## LOC110255209, LRRC37AB_C domain-containing protein in Sus scrofa

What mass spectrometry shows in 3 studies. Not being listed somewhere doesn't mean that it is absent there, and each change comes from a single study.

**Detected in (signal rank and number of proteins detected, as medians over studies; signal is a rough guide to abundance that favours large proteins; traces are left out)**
- sperm [#270 of 1800 (1 study)]
- sperm [#290 of 1700 (1 study)]

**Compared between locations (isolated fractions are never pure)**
- gastrointestinal mucus of adult pig | jejunum vs proximal colon | 2.1× lower (n=3)